Right ventricle proteome of conditional Pkp2 knockout mice versus controls (1 to 322 of 2260)

Plakophilin-2, encoded by Pkp2, is a structural component of the desmosomes that hold cardiomyocytes together at the intercalated disc. Mutations in PKP2 are the most common genetic cause of arrhythmogenic right ventricular cardiomyopathy, an inherited disease in which heart muscle is progressively replaced by fibrous and fatty tissue, leading to arrhythmias and sudden death in young people. Here, right ventricles from mice with a conditional knockout of Pkp2 were compared with control right ventricles using isobaric-tag quantitative proteomics.

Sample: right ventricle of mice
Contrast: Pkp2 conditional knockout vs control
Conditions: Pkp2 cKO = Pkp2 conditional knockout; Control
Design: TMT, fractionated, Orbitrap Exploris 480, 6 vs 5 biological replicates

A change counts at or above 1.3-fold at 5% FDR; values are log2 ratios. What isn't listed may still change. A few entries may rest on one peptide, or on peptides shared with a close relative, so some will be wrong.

Of 7188 proteins compared, 1113 were higher and 1147 lower in “Pkp2 cKO” than in “Control”.

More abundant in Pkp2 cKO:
symbol	log2 fold change	consistent replicates
Gpnmb	+4.2	6/6
Apoc1	+2.9	6/6
Ctss	+2.8	6/6
Actb	+2.2	6/6
Tgfb3	+2.0	6/6
S100a4	+2.0	6/6
Dlec1	+1.9	6/6
Clu	+1.9	6/6
Naip2	+1.9	6/6
S100a11	+1.9	6/6
Lyz2	+1.8	6/6
Anxa1	+1.7	6/6
Lgals3	+1.7	6/6
C5ar1	+1.6	6/6
Relb	+1.6	6/6
F2	+1.6	6/6
Sec61g	+1.6	6/6
Tmsb10	+1.6	6/6
Npc2	+1.6	6/6
Apom	+1.5	6/6
Arhgdib	+1.5	6/6
Nap1l1	+1.5	6/6
Slc37a2	+1.5	6/6
Cd48	+1.5	6/6
Ptma	+1.5	6/6
Cotl1	+1.4	6/6
Vim	+1.4	6/6
Casp3	+1.4	6/6
Rcn3	+1.4	6/6
Ptms	+1.4	6/6
Ywhaq	+1.4	6/6
Tpd52	+1.4	6/6
Tnfaip8l2	+1.4	6/6
Basp1	+1.4	6/6
Aldh1a2	+1.4	6/6
Cfl1	+1.4	6/6
S100a8	+1.4	5/6
Lcp1	+1.3	6/6
Hmgb2	+1.3	6/6
Hcls1	+1.3	6/6
Myl6	+1.3	6/6
Ngp	+1.3	5/6
Fcer1g	+1.3	6/6
Coro1a	+1.3	6/6
Hnrnpc	+1.3	6/6
Cd300ld3	+1.3	6/6
Pstpip1	+1.3	6/6
Tspan14	+1.3	6/6
Arpc5	+1.3	6/6
Uba52	+1.3	5/6
Phf23	+1.3	6/6
Tpm4	+1.3	6/6
Slc39a7	+1.2	6/6
Ear2	+1.2	6/6
Apbb1ip	+1.2	6/6
Prg4	+1.2	6/6
Retnlg	+1.2	6/6
Hexb	+1.2	6/6
Camp	+1.2	5/6
Cyth4	+1.2	6/6
Ptprc	+1.2	6/6
Arpc1b	+1.2	6/6
Ptbp1	+1.2	6/6
Cpxm1	+1.2	6/6
Aif1	+1.2	6/6
Arl1	+1.2	6/6
Arg1	+1.2	6/6
Bccip	+1.2	6/6
Sf3b6	+1.2	6/6
Vtn	+1.2	6/6
Lbp	+1.2	6/6
Kri1	+1.2	6/6
Cyba	+1.1	6/6
Rcn1	+1.1	6/6
Mak16	+1.1	6/6
Rdh11	+1.1	6/6
Ring1	+1.1	6/6
Gale	+1.1	6/6
Ctps2	+1.1	6/6
Fam32a	+1.1	6/6
Set	+1.1	6/6
Fcgr4	+1.1	6/6
Clic1	+1.1	6/6
Actg1	+1.1	6/6
Calr	+1.1	6/6
Lox	+1.1	6/6
Fcgr1	+1.1	6/6
Pak1ip1	+1.1	6/6
Ifi204	+1.1	6/6
Coro1c	+1.1	6/6
Tlr2	+1.1	6/6
Pcdhga4	+1.1	6/6
Pold3	+1.1	6/6
Mtmr9	+1.1	6/6
Fhl1	+1.1	6/6
Timp1	+1.1	6/6
Hp	+1.1	6/6
Apoe	+1.1	6/6
S100a6	+1.1	6/6
Postn	+1.1	6/6
Gmip	+1.0	6/6
B4galt5	+1.0	6/6
F10	+1.0	6/6
Serpine2	+1.0	6/6
Ltf	+1.0	5/6
Fxyd5	+1.0	6/6
Itgb2	+1.0	6/6
Actr3	+1.0	6/6
Mt2	+1.0	6/6
Rcbtb2	+1.0	6/6
Adam9	+1.0	6/6
Arpc4	+1.0	6/6
Anxa2	+1.0	6/6
Spcs1	+1.0	6/6
Eef1a1	+1.0	6/6
Chil3	+1.0	5/6
Ncf2	+1.0	6/6
Mpo	+1.0	5/6
Trmt6	+1.0	6/6
Ruvbl1	+1.0	6/6
Tubb6	+1.0	6/6
Ass1	+1.0	6/6
Ighm	+1.0	6/6
Txndc5	+1.0	6/6
Pdia3	+1.0	6/6
Apoc2	+1.0	6/6
Ctsz	+1.0	6/6
Fermt3	+1.0	6/6
Aldh3b1	+1.0	6/6
Tnc	+1.0	6/6
Cd63	+1.0	6/6
Rap2b	+1.0	6/6
P4hb	+1.0	6/6
Cfh	+1.0	6/6
Ostf1	+1.0	6/6
Cap1	+1.0	6/6
P10404	+1.0	6/6
Ctsd	+1.0	6/6
Rgs10	+1.0	6/6
Ifi211	+1.0	6/6
Scpep1	+1.0	6/6
Was	+1.0	6/6
Hnrnpa3	+1.0	6/6
Ppan	+1.0	6/6
Tk2	+1.0	6/6
Tspan6	+1.0	6/6
Col3a1	+1.0	6/6
Atp6v1e1	+1.0	6/6
Apobr	+1.0	6/6
Arhgap45	+1.0	6/6
Raly	+0.9	6/6
Ctsh	+0.9	6/6
Epx	+0.9	6/6
Ifitm3	+0.9	6/6
Arglu1	+0.9	6/6
Ptgr1	+0.9	6/6
Fstl1	+0.9	6/6
Ncbp2	+0.9	6/6
Brat1	+0.9	6/6
Ipo4	+0.9	6/6
P01804	+0.9	6/6

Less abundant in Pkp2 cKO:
gene	log2 fold change	consistent replicates
Ednra	-2.3	6/6
Myh7b	-1.9	6/6
Sac3d1	-1.7	5/6
Asb4	-1.7	6/6
Slc7a8	-1.7	6/6
Wdr3	-1.7	6/6
Slc26a11	-1.6	6/6
Ndufb2	-1.6	6/6
Zfp36l2	-1.6	6/6
Aldob	-1.5	6/6
Lrrc8c	-1.5	6/6
Cdc42ep5	-1.5	6/6
Tmem260	-1.5	6/6
Prelid3b	-1.5	5/6
Fastkd5	-1.5	6/6
Arhgap6	-1.5	5/6
Gemin6	-1.4	5/6
Pde1a	-1.4	6/6
Gpt	-1.4	6/6
Wdsub1	-1.4	6/6
Surf1	-1.4	5/6
Q8BGN9	-1.4	6/6
Tfb2m	-1.4	5/6
Ndufb6	-1.4	6/6
Cox7a1	-1.3	6/6
Phospho2	-1.3	5/6
Fhad1	-1.3	5/6
Cox5a	-1.3	6/6
Cox7b	-1.3	6/6
Szt2	-1.3	6/6
Trim24	-1.2	6/6
Ndufs3	-1.2	6/6
Tmem256	-1.2	6/6
Ndufv3	-1.2	6/6
Rab11fip3	-1.2	5/6
Asb14	-1.2	6/6
Cox5b	-1.2	6/6
Znf787	-1.2	6/6
Haus4	-1.2	6/6
Ndufa3	-1.2	6/6
Mospd1	-1.2	6/6
Fam89b	-1.2	6/6
Plin5	-1.2	6/6
Mtco2	-1.2	6/6
Mmp14	-1.2	6/6
Mettl17	-1.2	6/6
Znf768	-1.1	6/6
Chchd3	-1.1	6/6
Ppm1k	-1.1	6/6
Smco1	-1.1	6/6
Kcnj11	-1.1	6/6
Uqcc6	-1.1	6/6
Rab40c	-1.1	6/6
Mgst3	-1.1	6/6
Etfrf1	-1.1	6/6
Cox6c	-1.1	6/6
Pln	-1.1	6/6
Bckdha	-1.1	6/6
Mdh1	-1.1	6/6
Lrrc58	-1.1	6/6
Ndufa2	-1.1	6/6
Ndufb10	-1.1	6/6
Phtf1	-1.1	6/6
Ak1	-1.1	6/6
Ttc4	-1.1	6/6
Echdc2	-1.1	6/6
Hopx	-1.1	6/6
Cox6a2	-1.0	6/6
Mpst	-1.0	6/6
Ndufs5	-1.0	6/6
Cox6b1	-1.0	6/6
Slc25a31	-1.0	6/6
Acsm5	-1.0	6/6
Cyc1	-1.0	6/6
Ndufa9	-1.0	6/6
Ptpn21	-1.0	5/6
Ndufv1	-1.0	6/6
H1-0	-1.0	6/6
Ndufs7	-1.0	6/6
Serac1	-1.0	6/6
Aldh6a1	-1.0	6/6
Rai2	-1.0	6/6
Ndufs8	-1.0	6/6
Ldhb	-1.0	6/6
Ndufaf6	-1.0	6/6
Cebpzos	-1.0	6/6
Efnb3	-1.0	6/6
L2hgdh	-1.0	6/6
Samm50	-1.0	6/6
Etfa	-1.0	6/6
Etfb	-1.0	6/6
Hadha	-1.0	6/6
Ndufs4	-1.0	6/6
Uqcrb	-1.0	6/6
Ndufs1	-1.0	6/6
Fabp3	-1.0	6/6
Cmc2	-1.0	6/6
Slc25a42	-1.0	6/6
Selenbp1	-1.0	6/6
Ndufc2	-1.0	6/6
Endog	-1.0	6/6
Ndufb4	-1.0	6/6
Iba57	-1.0	6/6
Kcnip2	-1.0	6/6
Rxrg	-1.0	6/6
Acadvl	-1.0	6/6
Pdha1	-1.0	6/6
Atp12a	-1.0	6/6
Ndufa13	-1.0	6/6
mt-Co3	-0.9	6/6
Ndufa10	-0.9	6/6
Cox7a2	-0.9	6/6
Uqcrfs1	-0.9	6/6
Mb	-0.9	6/6
Slc39a3	-0.9	5/6
Mtcl3	-0.9	6/6
Phtf2	-0.9	6/6
Nudt7	-0.9	6/6
Sbk2	-0.9	6/6
Acss1	-0.9	6/6
Cox4i1	-0.9	6/6
Immt	-0.9	6/6
Cox7c	-0.9	6/6
Aldh4a1	-0.9	6/6
Tmem51	-0.9	6/6
Hira	-0.9	6/6
Aqp4	-0.9	6/6
Parl	-0.9	6/6
Fsd2	-0.9	6/6
Coq10b	-0.9	6/6
Arhgef6	-0.9	6/6
Got1	-0.9	6/6
Slc27a1	-0.9	6/6
Abhd18	-0.9	6/6
Slc25a4	-0.9	6/6
Fmc1	-0.9	6/6
Eeig2	-0.9	6/6
Uqcrc2	-0.9	6/6
Dsc2	-0.9	6/6
Pde1b	-0.9	6/6
Cachd1	-0.9	6/6
Acsl1	-0.9	6/6
Hadhb	-0.9	6/6
Ndufa7	-0.9	6/6
Mtco1	-0.9	6/6
Slc4a3	-0.9	6/6
Aifm2	-0.9	6/6
Uqcrc1	-0.9	6/6
Lyrm7	-0.9	6/6
Tmem143	-0.9	6/6
Coq8a	-0.9	6/6
Uqcc5	-0.9	6/6
Prkcq	-0.9	6/6
Acads	-0.9	6/6
Cox6a1	-0.9	6/6
Chchd7	-0.9	6/6
Timmdc1	-0.9	6/6
Gstm7	-0.9	6/6
Rtn4ip1	-0.9	6/6
Znf629	-0.9	6/6
Mrm1	-0.9	6/6

The proteins that rise include macrophage and lysosomal markers such as Gpnmb, cathepsin S, lysozyme, galectin-3 and the C5a receptor, alongside fibroblast and matrix-remodelling proteins such as vimentin, S100-A4, TGF-beta-3 and collagen I. Subunits of complex I and cytochrome c oxidase fall, in line with a broad reduction in mitochondrial proteins. Much of this probably reflects a change in tissue composition, with infiltrating immune cells and fibrosis replacing muscle, and the rise in plasma proteins such as prothrombin and apolipoproteins may reflect blood or leakage into the damaged tissue.